**Proximity labelling around the AP-1 adaptor complex in Plasmodium falciparum blood stages (C-terminal miniTurbo)**

In asexual blood-stage malaria parasites, the mu subunit of the AP-1 adaptor complex was tagged at its endogenous locus with FKBP domains. A separately expressed biotin ligase, miniTurbo, fused at its C-terminus side to an FRB domain, was brought onto AP-1 by adding rapalog, which links FRB to FKBP. Parasites were given biotin briefly, and biotinylated proteins were captured on streptavidin. Cultures with and without rapalog were compared, so enriched proteins are candidate neighbours of AP-1 at the trans-Golgi.

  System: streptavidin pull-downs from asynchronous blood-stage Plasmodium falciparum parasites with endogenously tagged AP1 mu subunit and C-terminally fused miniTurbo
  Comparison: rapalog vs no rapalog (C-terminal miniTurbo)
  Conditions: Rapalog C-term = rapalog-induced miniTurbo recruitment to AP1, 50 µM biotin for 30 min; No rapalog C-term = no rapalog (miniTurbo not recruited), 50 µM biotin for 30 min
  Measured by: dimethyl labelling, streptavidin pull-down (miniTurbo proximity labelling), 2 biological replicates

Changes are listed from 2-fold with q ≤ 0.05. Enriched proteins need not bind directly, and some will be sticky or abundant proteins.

Of 1434 proteins tested, 38 were enriched.

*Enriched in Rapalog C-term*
  PF3D7_1455500 – AP-1 complex subunit gamma, putative; 16×, 2/2 agree
  PF3D7_1118100 – AP-1 complex subunit sigma, putative; 16×, 2/2 agree
  PF3D7_1435500 – clathrin light chain, putative; 10×, 2/2 agree
  PF3D7_1219100 – clathrin heavy chain, putative; 9×, 2/2 agree
  PF3D7_1459600 – AP-4 complex accessory subunit Tepsin, putative; 8×, 2/2 agree
  PF3D7_1210100 – syntaxin, Qa-SNARE family; 7.8×, 2/2 agree
  PF3D7_0419500 – conserved Plasmodium membrane protein, unknown function; 7.5×, 2/2 agree
  PF3D7_1247500 – serine/threonine protein kinase, putative; 7.3×, 2/2 agree
  PF3D7_1432800 – HP12 protein homolog, putative; 7.1×, 2/2 agree
  PF3D7_1311400 – AP-1 complex subunit mu-1; 6.3×, 2/2 agree
  PF3D7_0804900 – GTPase-activating protein, putative; 5.8×, 2/2 agree
  PF3D7_1307700 – TOM1-like protein, putative; 5×, 2/2 agree
  PF3D7_0503500 – protein kinase, putative; 4.7×, 2/2 agree
  PF3D7_1405100 – GTPase-activating protein, putative; 4.5×, 2/2 agree
  PF3D7_0406700 – KLRAQ domain-containing protein, putative; 4.3×, 2/2 agree
  PF3D7_0202600 – nucleic acid-binding protein, putative; 4.2×, 2/2 agree
  PF3D7_1451800 – sortilin; 4×, 2/2 agree
  PF3D7_1421000 – DIX domain-containing protein, putative; 3.9×, 2/2 agree
  PF3D7_1411300 – DnaJ protein, putative; 3.9×, 2/2 agree
  PF3D7_0526200 – ADP-ribosylation factor GTPase-activating protein 2; 3.7×, 2/2 agree
  PF3D7_0528100 – AP-1/2 complex subunit beta, putative; 3.6×, 2/2 agree
  PF3D7_1408700 – conserved protein, unknown function; 3.6×, 2/2 agree
  PF3D7_0929700 – conserved Plasmodium protein, unknown function; 3.4×, 2/2 agree
  PF3D7_1432000 – syntaxin, Qa-SNARE family; 3.4×, 2/2 agree
  PF3D7_0704400 – phosphoinositide-binding protein, putative; 3.4×, 2/2 agree
  PF3D7_0530100 – SNARE protein, putative; 3.3×, 2/2 agree
  PF3D7_0314100 – vesicle transport v-SNARE protein, putative; 3.3×, 2/2 agree
  PF3D7_1332000 – syntaxin, Qa-SNARE family; 2.8×, 2/2 agree
  PF3D7_0815800 – vacuolar protein sorting-associated protein 9, putative; 2.7×, 2/2 agree
  PF3D7_0305200 – GRIP and coiled-coil domain-containing protein; 2.7×, 2/2 agree
  PF3D7_1469100 – Golgi SNAP receptor complex member 1, putative; 2.7×, 2/2 agree
  PF3D7_1017300 – golgi re-assembly stacking protein 1; 2.6×, 2/2 agree
  PF3D7_0914900 – BSD-domain protein, putative; 2.6×, 2/2 agree
  PF3D7_1019600 – conserved Plasmodium protein, unknown function; 2.4×, 2/2 agree
  PF3D7_0216400 – vacuolar protein sorting-associated protein 45; 2.4×, 2/2 agree
  PF3D7_1111300 – protein transport protein BOS1, putative; 2.3×, 2/2 agree
  PF3D7_0411800 – conserved Plasmodium protein, unknown function; 2.3×, 2/2 agree
  PF3D7_0915400 – ATP-dependent 6-phosphofructokinase; 2.2×, 2/2 agree

The AP-1 gamma, sigma, beta and mu subunits are enriched together with clathrin heavy and light chains, which fits AP-1's role as a clathrin adaptor. Several syntaxins and other SNAREs, sortilin and an Arf GTPase-activating protein point to a post-Golgi sorting compartment. Proximity labelling reports closeness within roughly tens of nanometres, not direct binding.